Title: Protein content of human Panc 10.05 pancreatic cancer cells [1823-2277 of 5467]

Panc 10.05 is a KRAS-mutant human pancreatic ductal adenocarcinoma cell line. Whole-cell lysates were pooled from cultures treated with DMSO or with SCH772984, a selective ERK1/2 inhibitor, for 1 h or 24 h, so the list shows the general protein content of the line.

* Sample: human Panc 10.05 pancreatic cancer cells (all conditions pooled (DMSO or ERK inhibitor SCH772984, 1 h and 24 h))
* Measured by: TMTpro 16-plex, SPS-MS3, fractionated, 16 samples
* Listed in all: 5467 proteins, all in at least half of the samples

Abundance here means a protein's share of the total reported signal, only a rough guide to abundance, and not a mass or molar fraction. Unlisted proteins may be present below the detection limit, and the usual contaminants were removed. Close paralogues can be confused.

KIF2C (Kinesin-like protein KIF2C): 79 ppm; LARP7 (La-related protein 7): 79 ppm; PALS2 (Protein PALS2): 79 ppm; EMC1 (ER membrane protein complex subunit 1): 79 ppm; MLEC (Malectin): 79 ppm; GATD3 (Glutamine amidotransferase-like class 1 domain-containing protein 3, mitochondrial): 79 ppm; LARP4 (La-related protein 4): 79 ppm; WDR12 (Ribosome biogenesis protein WDR12): 79 ppm.
PRPF3 (U4/U6 small nuclear ribonucleoprotein Prp3): 79 ppm; WASHC2A (WASH complex subunit 2A): 79 ppm; PRKAG1 (5'-AMP-activated protein kinase subunit gamma-1): 79 ppm; ZNF207 (BUB3-interacting and GLEBS motif-containing protein ZNF207): 78 ppm; RAB5B (Ras-related protein Rab-5B): 78 ppm; TRNT1 (CCA tRNA nucleotidyltransferase 1, mitochondrial): 78 ppm; SPTLC2 (Serine palmitoyltransferase 2): 78 ppm; UBE2L6 (Ubiquitin/ISG15-conjugating enzyme E2 L6): 78 ppm.
CDK5 (Cyclin-dependent kinase 5): 78 ppm; MCMBP (Mini-chromosome maintenance complex-binding protein): 78 ppm; LSM14A (Protein LSM14 homolog A): 78 ppm; RAVER1 (Ribonucleoprotein PTB-binding 1): 78 ppm; KPNA6 (Importin subunit alpha-7): 78 ppm; LIMS1 (LIM and senescent cell antigen-like-containing domain protein 1): 78 ppm; PPIF (Peptidyl-prolyl cis-trans isomerase F, mitochondrial): 78 ppm; TBL2 (Transducin beta-like protein 2): 78 ppm.
THOC3 (THO complex subunit 3): 78 ppm; TMED7 (Transmembrane emp24 domain-containing protein 7): 78 ppm; CSNK2A2 (Casein kinase II subunit alpha'): 78 ppm; IMPA1 (Inositol monophosphatase 1): 77 ppm; RBM25 (RNA-binding protein 25): 77 ppm; ELAC2 (Zinc phosphodiesterase ELAC protein 2): 77 ppm; RBBP4 (Histone-binding protein RBBP4): 77 ppm; PTPN12 (Tyrosine-protein phosphatase non-receptor type 12): 77 ppm.
ANKRD13A (Ankyrin repeat domain-containing protein 13A): 77 ppm; IFT25 (Intraflagellar transport protein 25 homolog): 77 ppm; AGO2 (Protein argonaute-2): 77 ppm; RFC2 (Replication factor C subunit 2): 77 ppm; MPI (Mannose-6-phosphate isomerase): 77 ppm; UTP14A (U3 small nucleolar RNA-associated protein 14 homolog A): 77 ppm; CDA (Cytidine deaminase): 77 ppm; GPX8 (Probable glutathione peroxidase 8): 76 ppm.
NUF2 (Kinetochore protein Nuf2): 76 ppm; TXNL1 (Thioredoxin-like protein 1): 76 ppm; TMEM14C (Transmembrane protein 14C): 76 ppm; ADSL (Adenylosuccinate lyase): 76 ppm; ARHGAP35 (Rho GTPase-activating protein 35): 76 ppm; SAV1 (Protein salvador homolog 1): 76 ppm; TBRG4 (FAST kinase domain-containing protein 4): 76 ppm; PGP (Glycerol-3-phosphate phosphatase): 76 ppm.
NHERF1 (Na(+)/H(+) exchange regulatory cofactor NHE-RF1): 76 ppm; FAF1 (FAS-associated factor 1): 76 ppm; YARS2 (Tyrosine--tRNA ligase, mitochondrial): 76 ppm; ACYP1 (Acylphosphatase-1): 76 ppm; ZBTB7B (Zinc finger and BTB domain-containing protein 7B): 76 ppm; MGST3 (Glutathione S-transferase 3, mitochondrial): 76 ppm; MAVS (Mitochondrial antiviral-signaling protein): 76 ppm; ACSS2 (Acetyl-coenzyme A synthetase, cytoplasmic): 76 ppm.
PPP4R1 (Serine/threonine-protein phosphatase 4 regulatory subunit 1): 75 ppm; POGZ (Pogo transposable element with ZNF domain): 75 ppm; SPAG1 (Sperm-associated antigen 1): 75 ppm; CRNKL1 (Crooked neck-like protein 1): 75 ppm; RMDN3 (Regulator of microtubule dynamics protein 3): 75 ppm; SBNO1 (Protein strawberry notch homolog 1): 75 ppm; ELOC (Elongin-C): 75 ppm; PON2 (Serum paraoxonase/arylesterase 2): 75 ppm.
ILKAP (Integrin-linked kinase-associated serine/threonine phosphatase 2C): 75 ppm; BRD2 (Bromodomain-containing protein 2): 75 ppm; PPP4R3A (Serine/threonine-protein phosphatase 4 regulatory subunit 3A): 75 ppm; XRN1 (5'-3' exoribonuclease 1): 75 ppm; ANKFY1 (Rabankyrin-5): 75 ppm; ATP1B1 (Sodium/potassium-transporting ATPase subunit beta-1): 75 ppm; SLC16A3 (Monocarboxylate transporter 4): 75 ppm; CIAPIN1 (Anamorsin): 75 ppm.
HBS1L (HBS1-like protein): 75 ppm; ESF1 (ESF1 homolog): 75 ppm; DNAJC10 (DnaJ homolog subfamily C member 10): 75 ppm; HELZ2 (3'-5' exoribonuclease HELZ2): 75 ppm; CEP68 (Centrosomal protein of 68 kDa): 74 ppm; MRRF (Ribosome-recycling factor, mitochondrial): 74 ppm; UBE2K (Ubiquitin-conjugating enzyme E2 K): 74 ppm; SH3GLB1 (Endophilin-B1): 74 ppm.
PLPBP (Pyridoxal phosphate homeostasis protein): 74 ppm; NUP88 (Nuclear pore complex protein Nup88): 74 ppm; ATP2B4 (Plasma membrane calcium-transporting ATPase 4): 74 ppm; TTC1 (Tetratricopeptide repeat protein 1): 74 ppm; DNMBP (Dynamin-binding protein): 74 ppm; EIF2B4 (Translation initiation factor eIF2B subunit delta): 74 ppm; FKBP9 (Peptidyl-prolyl cis-trans isomerase FKBP9): 74 ppm; MRPL21 (Large ribosomal subunit protein bL21m): 74 ppm.
ATP1B3 (Sodium/potassium-transporting ATPase subunit beta-3): 73 ppm; DDX54 (ATP-dependent RNA helicase DDX54): 73 ppm; CSNK1A1/CSNK1A1L (Casein kinase I isoform alpha): 73 ppm; GSK3B (Glycogen synthase kinase-3 beta): 73 ppm; HDAC1 (Histone deacetylase 1): 73 ppm; RPL7L1 (Ribosomal protein uL30-like): 73 ppm; COBL (Protein cordon-bleu): 73 ppm; SPC25 (Kinetochore protein Spc25): 73 ppm.
ZNG1B/ZNG1A/ZNG1E/… (Zinc-regulated GTPase metalloprotein activator 1B): 73 ppm; DIS3 (Exosome complex exonuclease RRP44): 73 ppm; PEX11B (Peroxisomal membrane protein 11B): 73 ppm; NDUFA11 (NADH dehydrogenase [ubiquinone] 1 alpha subcomplex subunit 11): 73 ppm; CARS2 (Probable cysteine--tRNA ligase, mitochondrial): 73 ppm; SEPHS1 (Selenide, water dikinase 1): 73 ppm; ARIH1 (E3 ubiquitin-protein ligase ARIH1): 72 ppm; NXF1 (Nuclear RNA export factor 1): 72 ppm.
PHLDB2 (Pleckstrin homology-like domain family B member 2): 72 ppm; CEBPZ (CCAAT/enhancer-binding protein zeta): 72 ppm; GRK6 (G protein-coupled receptor kinase 6): 72 ppm; TNPO3 (Transportin-3): 72 ppm; EWSR1 (RNA-binding protein EWS): 72 ppm; UBXN4 (UBX domain-containing protein 4): 72 ppm; NDUFV1 (NADH dehydrogenase [ubiquinone] flavoprotein 1, mitochondrial): 72 ppm; VPS13C (Intermembrane lipid transfer protein VPS13C): 72 ppm.
HMMR (Hyaluronan mediated motility receptor): 72 ppm; ACSL1 (Long-chain-fatty-acid--CoA ligase 1): 72 ppm; CMPK2 (UMP-CMP kinase 2, mitochondrial): 72 ppm; HSPA14 (Heat shock 70 kDa protein 14): 71 ppm; GALNT2 (Polypeptide N-acetylgalactosaminyltransferase 2): 71 ppm; RABL6 (Rab-like protein 6): 71 ppm; SDSL (Serine dehydratase-like): 71 ppm; MAPK13 (Mitogen-activated protein kinase 13): 71 ppm.
MAP2K3 (Dual specificity mitogen-activated protein kinase kinase 3): 71 ppm; KCMF1 (E3 ubiquitin-protein ligase KCMF1): 71 ppm; ACTR1B (Beta-centractin): 71 ppm; IFT27 (Intraflagellar transport protein 27 homolog): 71 ppm; CLUH (Clustered mitochondria protein homolog): 71 ppm; GHITM (Growth hormone-inducible transmembrane protein): 71 ppm; ARID1A (AT-rich interactive domain-containing protein 1A): 71 ppm; CPSF4 (Cleavage and polyadenylation specificity factor subunit 4): 71 ppm.
YTHDF2 (YTH domain-containing family protein 2): 71 ppm; ADD1 (Alpha-adducin): 71 ppm; PRPSAP2 (Phosphoribosyl pyrophosphate synthase-associated protein 2): 71 ppm; MRPL44 (Large ribosomal subunit protein mL44): 71 ppm; EDC3 (Enhancer of mRNA-decapping protein 3): 70 ppm; GAR1 (H/ACA ribonucleoprotein complex subunit 1): 70 ppm; DCPS (m7GpppX diphosphatase): 70 ppm; MRPL20 (Large ribosomal subunit protein bL20m): 70 ppm.
TIGAR (Fructose-2,6-bisphosphatase TIGAR): 70 ppm; AAAS (Aladin): 70 ppm; TAOK1 (Serine/threonine-protein kinase TAO1): 70 ppm; DPM1 (Dolichol-phosphate mannosyltransferase subunit 1): 70 ppm; SEC63 (Translocation protein SEC63 homolog): 70 ppm; ARPC1A (Actin-related protein 2/3 complex subunit 1A): 70 ppm; BUD31 (Protein BUD31 homolog): 70 ppm; SRRM1 (Serine/arginine repetitive matrix protein 1): 70 ppm.
MDC1 (Mediator of DNA damage checkpoint protein 1): 70 ppm; EIF4E2 (Eukaryotic translation initiation factor 4E type 2): 70 ppm; PSMB9 (Proteasome subunit beta type-9): 70 ppm; NDUFV2 (NADH dehydrogenase [ubiquinone] flavoprotein 2, mitochondrial): 70 ppm; DIAPH3 (Protein diaphanous homolog 3): 70 ppm; PPAN (Suppressor of SWI4 1 homolog): 70 ppm; SLC25A10 (Mitochondrial dicarboxylate carrier): 70 ppm; CYB5B (Cytochrome b5 type B): 70 ppm.
POLA1 (DNA polymerase alpha catalytic subunit): 69 ppm; NOL6 (Nucleolar protein 6): 69 ppm; LRPAP1 (Alpha-2-macroglobulin receptor-associated protein): 69 ppm; TRIM21 (E3 ubiquitin-protein ligase TRIM21): 69 ppm; NIF3L1 (NIF3-like protein 1): 69 ppm; TRMT5 (tRNA (guanine(37)-N(1))-methyltransferase): 69 ppm; DENND6A (Protein DENND6A): 69 ppm; HAGH (Hydroxyacylglutathione hydrolase, mitochondrial): 69 ppm.
SP100 (Nuclear autoantigen Sp-100): 69 ppm; CHMP2A (Charged multivesicular body protein 2a): 69 ppm; POLR1E (DNA-directed RNA polymerase I subunit RPA49): 69 ppm; VPS37B (Vacuolar protein sorting-associated protein 37B): 69 ppm; CNPY2 (Protein canopy homolog 2): 68 ppm; DCTD (Deoxycytidylate deaminase): 68 ppm; ARHGEF2 (Rho guanine nucleotide exchange factor 2): 68 ppm; DCAF7 (DDB1- and CUL4-associated factor 7): 68 ppm.
AXL (Tyrosine-protein kinase receptor UFO): 68 ppm; TMX3 (Protein disulfide-isomerase TMX3): 68 ppm; IVL (Involucrin): 68 ppm; TRIM32 (E3 ubiquitin-protein ligase TRIM32): 68 ppm; PDPR (Pyruvate dehydrogenase phosphatase regulatory subunit, mitochondrial): 68 ppm; EXOC7 (Exocyst complex component 7): 67 ppm; RAP2B (Ras-related protein Rap-2b): 67 ppm; SEC24B (Protein transport protein Sec24B): 67 ppm.
SUMF2 (Inactive C-alpha-formylglycine-generating enzyme 2): 67 ppm; RPS6KA4 (Ribosomal protein S6 kinase alpha-4): 67 ppm; GCLM (Glutamate--cysteine ligase regulatory subunit): 67 ppm; GTF2H3 (General transcription factor IIH subunit 3): 67 ppm; BPNT2 (Golgi-resident adenosine 3',5'-bisphosphate 3'-phosphatase): 67 ppm; PAK4 (Serine/threonine-protein kinase PAK 4): 67 ppm; CDK13 (Cyclin-dependent kinase 13): 67 ppm; URB1 (Nucleolar pre-ribosomal-associated protein 1): 67 ppm.
PTGR1 (Prostaglandin reductase 1): 67 ppm; PRKACA (cAMP-dependent protein kinase catalytic subunit alpha): 67 ppm; GSDMD (Gasdermin-D): 67 ppm; ZFP91 (E3 ubiquitin-protein ligase ZFP91): 67 ppm; SLC25A22 (Mitochondrial glutamate carrier 1): 67 ppm; CDC23 (Cell division cycle protein 23 homolog): 66 ppm; CLDN3 (Claudin-3): 66 ppm; SEC16A (Protein transport protein Sec16A): 66 ppm.
GIGYF2 (GRB10-interacting GYF protein 2): 66 ppm; EXOSC8 (Exosome complex component RRP43): 66 ppm; GCC2 (GRIP and coiled-coil domain-containing protein 2): 66 ppm; PAFAH1B1 (Platelet-activating factor acetylhydrolase IB subunit beta): 66 ppm; PAK1 (Serine/threonine-protein kinase PAK 1): 66 ppm; MAD2L1 (Mitotic spindle assembly checkpoint protein MAD2A): 66 ppm; RNASEH2A (Ribonuclease H2 subunit A): 66 ppm; BPTF (Nucleosome-remodeling factor subunit BPTF): 66 ppm.
ATP13A4 (Probable cation-transporting ATPase 13A4): 66 ppm; UQCR10 (Cytochrome b-c1 complex subunit 9): 66 ppm; ANAPC7 (Anaphase-promoting complex subunit 7): 66 ppm; AAMP (Angio-associated migratory cell protein): 66 ppm; BUB1B (Mitotic checkpoint serine/threonine-protein kinase BUB1 beta): 65 ppm; PEX19 (Peroxisomal biogenesis factor 19): 65 ppm; ARF5 (ADP-ribosylation factor 5): 65 ppm; NBN (Nibrin): 65 ppm.
ICAM1 (Intercellular adhesion molecule 1): 65 ppm; ETFDH (Electron transfer flavoprotein-ubiquinone oxidoreductase, mitochondrial): 65 ppm; PUS7 (Pseudouridylate synthase 7 homolog): 65 ppm; TRUB1 (Pseudouridylate synthase TRUB1): 65 ppm; HSDL2 (Hydroxysteroid dehydrogenase-like protein 2): 65 ppm; UQCRQ (Cytochrome b-c1 complex subunit 8): 65 ppm; ABHD11 (sn-1-specific diacylglycerol lipase ABHD11): 65 ppm; ACAP2 (Arf-GAP with coiled-coil, ANK repeat and PH domain-containing protein 2): 65 ppm.
ATAD1 (Outer mitochondrial transmembrane helix translocase): 65 ppm; RAB5A (Ras-related protein Rab-5A): 65 ppm; TACSTD2 (Tumor-associated calcium signal transducer 2): 65 ppm; ZC3H11A (Zinc finger CCCH domain-containing protein 11A): 65 ppm; ATP5IF1 (ATPase inhibitor, mitochondrial): 65 ppm; WDFY1 (WD repeat and FYVE domain-containing protein 1): 65 ppm; GATAD2A (Transcriptional repressor p66-alpha): 65 ppm; RAB21 (Ras-related protein Rab-21): 65 ppm.
RPRD2 (Regulation of nuclear pre-mRNA domain-containing protein 2): 64 ppm; CNOT9 (CCR4-NOT transcription complex subunit 9): 64 ppm; ENOPH1 (Enolase-phosphatase E1): 64 ppm; EXOC6 (Exocyst complex component 6): 64 ppm; ORC3 (Origin recognition complex subunit 3): 64 ppm; LLGL2 (LLGL scribble cell polarity complex component 2): 64 ppm; UBR7 (Putative E3 ubiquitin-protein ligase UBR7): 64 ppm; LARP4B (La-related protein 4B): 64 ppm.
DCTN3 (Dynactin subunit 3): 64 ppm; OSBPL11 (Oxysterol-binding protein-related protein 11): 64 ppm; NAE1 (NEDD8-activating enzyme E1 regulatory subunit): 64 ppm; CSRP1 (Cysteine and glycine-rich protein 1): 64 ppm; BCAM (Basal cell adhesion molecule): 64 ppm; NHSL3 (NHS-like protein 3): 64 ppm; CBL (E3 ubiquitin-protein ligase CBL): 64 ppm; SEL1L (Protein sel-1 homolog 1): 64 ppm.
CCNK (Cyclin-K): 64 ppm; PPP1R18 (Phostensin): 63 ppm; LPCAT2 (Lysophosphatidylcholine acyltransferase 2): 63 ppm; USP8 (Ubiquitin carboxyl-terminal hydrolase 8): 63 ppm; OTULIN (Ubiquitin thioesterase otulin): 63 ppm; KIF21A (Kinesin-like protein KIF21A): 63 ppm; LSM4 (U6 snRNA-associated Sm-like protein LSm4): 63 ppm; DFFA (DNA fragmentation factor subunit alpha): 63 ppm.
C1orf43 (Protein C1orf43): 63 ppm; RANBP9 (Ran-binding protein 9): 63 ppm; RHOG (Rho-related GTP-binding protein RhoG): 63 ppm; BPHL (Serine hydrolase BPHL): 63 ppm; PCID2 (PCI domain-containing protein 2): 63 ppm; NOC4L (Nucleolar complex protein 4 homolog): 63 ppm; DTD1 (D-aminoacyl-tRNA deacylase 1): 63 ppm; SVIL (Supervillin): 63 ppm.
ITSN2 (Intersectin-2): 63 ppm; LTN1 (E3 ubiquitin-protein ligase listerin): 63 ppm; SF3A2 (Splicing factor 3A subunit 2): 63 ppm; STK38 (Serine/threonine-protein kinase 38): 63 ppm; CCS (Copper chaperone for superoxide dismutase): 63 ppm; SMAD3 (Mothers against decapentaplegic homolog 3): 63 ppm; TOX4 (TOX high mobility group box family member 4): 62 ppm; TTK (Dual specificity protein kinase TTK): 62 ppm.
SCAMP3 (Secretory carrier-associated membrane protein 3): 62 ppm; CYB5R1 (NADH-cytochrome b5 reductase 1): 62 ppm; DUSP12 (Dual specificity protein phosphatase 12): 62 ppm; MBOAT7 (Membrane-bound acylglycerophosphatidylinositol O-acyltransferase MBOAT7): 62 ppm; UBTF (Nucleolar transcription factor 1): 62 ppm; EML2 (Echinoderm microtubule-associated protein-like 2): 62 ppm; GNL1 (Guanine nucleotide-binding protein-like 1): 62 ppm; SLMAP (Sarcolemmal membrane-associated protein): 62 ppm.
NR3C1 (Glucocorticoid receptor): 62 ppm; WASL (Actin nucleation-promoting factor WASL): 62 ppm; RPIA (Ribose-5-phosphate isomerase): 62 ppm; RALA (Ras-related protein Ral-A): 62 ppm; ATL2 (Atlastin-2): 62 ppm; ST14 (Suppressor of tumorigenicity 14 protein): 62 ppm; ARHGEF5 (Rho guanine nucleotide exchange factor 5): 62 ppm; LYPLAL1 (Lysophospholipase-like protein 1): 62 ppm.
TFCP2 (Alpha-globin transcription factor CP2): 62 ppm; ZC3H7B (Zinc finger CCCH domain-containing protein 7B): 62 ppm; CDC27 (Cell division cycle protein 27 homolog): 62 ppm; Q6ZSR9 (Uncharacterized protein FLJ45252): 62 ppm; SOAT1 (Sterol O-acyltransferase 1): 62 ppm; PIP4K2C (Phosphatidylinositol 5-phosphate 4-kinase type-2 gamma): 62 ppm; SF3B6 (Splicing factor 3B subunit 6): 62 ppm; PPM1A (Protein phosphatase 1A): 62 ppm.
RBM12B (RNA-binding protein 12B): 62 ppm; RHOF (Rho-related GTP-binding protein RhoF): 62 ppm; MYCBP (c-Myc-binding protein): 61 ppm; HMBS (Porphobilinogen deaminase): 61 ppm; CLASP2 (CLIP-associating protein 2): 61 ppm; GNA13 (Guanine nucleotide-binding protein subunit alpha-13): 61 ppm; BCKDHA (2-oxoisovalerate dehydrogenase subunit alpha, mitochondrial): 61 ppm; AP1M2 (AP-1 complex subunit mu-2): 61 ppm.
MRPL40 (Large ribosomal subunit protein mL40): 61 ppm; BYSL (Bystin): 61 ppm; RRN3 (RNA polymerase I-specific transcription initiation factor RRN3): 61 ppm; CASP8 (Caspase-8): 61 ppm; LEMD3 (Inner nuclear membrane protein Man1): 61 ppm; TUBG1/TUBG2 (Tubulin gamma-1 chain): 61 ppm; YAP1 (Transcriptional coactivator YAP1): 61 ppm; TAPBP (Tapasin): 61 ppm.
TAOK3 (Serine/threonine-protein kinase TAO3): 61 ppm; SMPD4 (Sphingomyelin phosphodiesterase 4): 61 ppm; MTX2 (Metaxin-2): 61 ppm; NUDT2 (Bis(5'-nucleosyl)-tetraphosphatase [asymmetrical]): 61 ppm; NDUFB10 (NADH dehydrogenase [ubiquinone] 1 beta subcomplex subunit 10): 61 ppm; NOC3L (Nucleolar complex protein 3 homolog): 61 ppm; PALM2AKAP2 (PALM2-AKAP2 fusion protein): 61 ppm; PLEKHA5 (Pleckstrin homology domain-containing family A member 5): 61 ppm.
PLP2 (Proteolipid protein 2): 61 ppm; OTUD6B (Deubiquitinase OTUD6B): 61 ppm; ARRDC1 (Arrestin domain-containing protein 1): 61 ppm; CROCC (Rootletin): 61 ppm; PTRHD1 (Putative peptidyl-tRNA hydrolase PTRHD1): 61 ppm; EXOSC4 (Exosome complex component RRP41): 61 ppm; BTAF1 (TATA-binding protein-associated factor 172): 61 ppm; NIBAN1 (Protein Niban 1): 60 ppm.
MCU (Calcium uniporter protein, mitochondrial): 60 ppm; WBP11 (WW domain-binding protein 11): 60 ppm; CMAS (N-acylneuraminate cytidylyltransferase): 60 ppm; TRIR (Telomerase RNA component interacting RNase): 60 ppm; HCCS (Holocytochrome c-type synthase): 60 ppm; GALK1 (Galactokinase): 60 ppm; UTP20 (Small subunit processome component 20 homolog): 60 ppm; FAM111B (Serine protease FAM111B): 60 ppm.
SCAMP1 (Secretory carrier-associated membrane protein 1): 60 ppm; PSMB7 (Proteasome subunit beta type-7): 60 ppm; RBM8A (RNA-binding protein 8A): 60 ppm; STX18 (Syntaxin-18): 60 ppm; PUS1 (Pseudouridylate synthase 1 homolog): 60 ppm; FAHD2A/FAHD2B (Oxaloacetate tautomerase FAHD2A, mitochondrial): 60 ppm; DDX24 (ATP-dependent RNA helicase DDX24): 60 ppm; SNRPB2 (U2 small nuclear ribonucleoprotein B''): 60 ppm.
CISD2 (CDGSH iron-sulfur domain-containing protein 2): 60 ppm; RBBP6 (E3 ubiquitin-protein ligase RBBP6): 60 ppm; SNAP23 (Synaptosomal-associated protein 23): 60 ppm; HIKESHI (Protein Hikeshi): 60 ppm; UBXN7 (UBX domain-containing protein 7): 60 ppm; H1-10 (Histone H1.10): 59 ppm; FARSA (Phenylalanine--tRNA ligase alpha subunit): 59 ppm; INTS1 (Integrator complex subunit 1): 59 ppm.
DNAJB6 (DnaJ homolog subfamily B member 6): 59 ppm; PHF5A (PHD finger-like domain-containing protein 5A): 59 ppm; VTA1 (Vacuolar protein sorting-associated protein VTA1 homolog): 59 ppm; UBE2Z (Ubiquitin-conjugating enzyme E2 Z): 59 ppm; GPKOW (G-patch domain and KOW motifs-containing protein): 59 ppm; PYCR3 (Pyrroline-5-carboxylate reductase 3): 59 ppm; PGM3 (Phosphoacetylglucosamine mutase): 58 ppm; RASAL2 (Ras GTPase-activating protein nGAP): 58 ppm.
LUC7L3 (Luc7-like protein 3): 58 ppm; PIH1D1 (PIH1 domain-containing protein 1): 58 ppm; TAX1BP1 (Tax1-binding protein 1): 58 ppm; TRMT1L (tRNA (guanine(27)-N(2))-dimethyltransferase): 58 ppm; NUP43 (Nucleoporin Nup43): 58 ppm; STRN3 (Striatin-3): 58 ppm; FAM114A2 (Protein FAM114A2): 58 ppm; RPP30 (Ribonuclease P protein subunit p30): 58 ppm.
MRPS2 (Small ribosomal subunit protein uS2m): 58 ppm; ARHGAP5 (Rho GTPase-activating protein 5): 58 ppm; CMTR1 (Cap-specific mRNA (nucleoside-2'-O-)-methyltransferase 1): 58 ppm; SDF4 (45 kDa calcium-binding protein): 58 ppm; TUBGCP4 (Gamma-tubulin complex component 4): 58 ppm; TBC1D1 (TBC1 domain family member 1): 58 ppm; PM20D2 (Xaa-Arg dipeptidase): 57 ppm; ANAPC1 (Anaphase-promoting complex subunit 1): 57 ppm.
ZNFX1 (NFX1-type zinc finger-containing protein 1): 57 ppm; DDX56 (Probable ATP-dependent RNA helicase DDX56): 57 ppm; LSM14B (Protein LSM14 homolog B): 57 ppm; CLASP1 (CLIP-associating protein 1): 57 ppm; MAGT1 (Dolichyl-diphosphooligosaccharide--protein glycosyltransferase subunit MAGT1): 57 ppm; PHF3 (PHD finger protein 3): 57 ppm; ARMC10 (Armadillo repeat-containing protein 10): 57 ppm; PDCD4 (Programmed cell death protein 4): 57 ppm.
SETD7 (Histone-lysine N-methyltransferase SETD7): 57 ppm; MTCH1 (Mitochondrial carrier homolog 1): 57 ppm; STAM2 (Signal transducing adapter molecule 2): 57 ppm; DLGAP5 (Disks large-associated protein 5): 57 ppm; CDKN2AIP (CDKN2A-interacting protein): 57 ppm; PTPN6 (Tyrosine-protein phosphatase non-receptor type 6): 57 ppm; ACOT1/ACOT2 (Acyl-coenzyme A thioesterase 1): 57 ppm; SARS2 (Serine--tRNA ligase, mitochondrial): 57 ppm.
CRYBG1 (Beta/gamma crystallin domain-containing protein 1): 57 ppm; CHMP1A (Charged multivesicular body protein 1a): 56 ppm; HDHD5 (Haloacid dehalogenase-like hydrolase domain-containing 5): 56 ppm; SACM1L (Phosphatidylinositol-3-phosphatase SAC1): 56 ppm; CUL4A (Cullin-4A): 56 ppm; EDF1 (Endothelial differentiation-related factor 1): 56 ppm; MRPS34 (Small ribosomal subunit protein mS34): 56 ppm; HSPA4L (Heat shock 70 kDa protein 4L): 56 ppm.
NT5DC3 (5'-nucleotidase domain-containing protein 3): 56 ppm; HELLS (Lymphoid-specific helicase): 56 ppm; ARL2BP (ADP-ribosylation factor-like protein 2-binding protein): 56 ppm; CNOT7 (CCR4-NOT transcription complex subunit 7): 56 ppm; DNAJC19 (Mitochondrial import inner membrane translocase subunit TIM14): 56 ppm; CDK4 (Cyclin-dependent kinase 4): 56 ppm; BCAT2 (Branched-chain-amino-acid aminotransferase, mitochondrial): 56 ppm; MAN2B1 (Lysosomal alpha-mannosidase): 56 ppm.
KIF15 (Kinesin-like protein KIF15): 56 ppm; ARHGEF28 (Rho guanine nucleotide exchange factor 28): 56 ppm; ME1 (NADP-dependent malic enzyme): 56 ppm; TBC1D10B (TBC1 domain family member 10B): 56 ppm; UBQLN2 (Ubiquilin-2): 56 ppm; ABCD3 (ATP-binding cassette sub-family D member 3): 56 ppm; JMJD1C (Probable JmjC domain-containing histone demethylation protein 2C): 56 ppm; UBE4B (Ubiquitin conjugation factor E4 B): 55 ppm.
PMM2 (Phosphomannomutase 2): 55 ppm; RIPK1 (Receptor-interacting serine/threonine-protein kinase 1): 55 ppm; HTATIP2 (Protein HTATIP2): 55 ppm; ABR (Active breakpoint cluster region-related protein): 55 ppm; SEH1L (Nucleoporin SEH1): 55 ppm; HMGCL (Hydroxymethylglutaryl-CoA lyase, mitochondrial): 55 ppm; MYO9B (Unconventional myosin-IXb): 55 ppm; PPP2R2A (Serine/threonine-protein phosphatase 2A 55 kDa regulatory subunit B alpha isoform): 55 ppm.
SIPA1L3 (Signal-induced proliferation-associated 1-like protein 3): 55 ppm; SNRNP40 (U5 small nuclear ribonucleoprotein 40 kDa protein): 55 ppm; PRKAB1 (5'-AMP-activated protein kinase subunit beta-1): 55 ppm; IGBP1 (Immunoglobulin-binding protein 1): 55 ppm; VPS16 (Vacuolar protein sorting-associated protein 16 homolog): 55 ppm; MGMT (Methylated-DNA--protein-cysteine methyltransferase): 55 ppm; MED17 (Mediator of RNA polymerase II transcription subunit 17): 55 ppm; PARD6B (Partitioning defective 6 homolog beta): 55 ppm.
ARHGAP17 (Rho GTPase-activating protein 17): 55 ppm; STK3 (Serine/threonine-protein kinase 3): 55 ppm; SURF2 (Surfeit locus protein 2): 55 ppm; CCDC124 (Coiled-coil domain-containing protein 124): 55 ppm; TOPBP1 (DNA topoisomerase 2-binding protein 1): 55 ppm; MKKS (Alternative protein MKKS): 55 ppm; NSMAF (Protein FAN): 55 ppm; NMD3 (60S ribosomal export protein NMD3): 55 ppm.
TBC1D23 (TBC1 domain family member 23): 55 ppm; RAB13 (Ras-related protein Rab-13): 55 ppm; MED14 (Mediator of RNA polymerase II transcription subunit 14): 54 ppm; PALLD (Palladin): 54 ppm; CASP4 (Caspase-4): 54 ppm; ISOC1 (Isochorismatase domain-containing protein 1): 54 ppm; DNAJC11 (DnaJ homolog subfamily C member 11): 54 ppm; SLU7 (Pre-mRNA-splicing factor SLU7): 54 ppm.
SCYL2 (SCY1-like protein 2): 54 ppm; KLC3 (Kinesin light chain 3): 54 ppm; CWC15 (Spliceosome-associated protein CWC15 homolog): 54 ppm; DRG2 (Developmentally-regulated GTP-binding protein 2): 54 ppm; OXR1 (Oxidation resistance protein 1): 54 ppm; CAMK2G (Calcium/calmodulin-dependent protein kinase type II subunit gamma): 54 ppm; CLTB (Clathrin light chain B): 54 ppm; MRPS5 (Small ribosomal subunit protein uS5m): 54 ppm.
SYNE2 (Nesprin-2): 54 ppm; HAUS6 (HAUS augmin-like complex subunit 6): 54 ppm; COPS7B (COP9 signalosome complex subunit 7b): 54 ppm; ARHGEF7 (Rho guanine nucleotide exchange factor 7): 54 ppm; DHCR24 (Delta(24)-sterol reductase): 54 ppm; ENY2 (Transcription and mRNA export factor ENY2): 54 ppm; NTPCR (Cancer-related nucleoside-triphosphatase): 54 ppm.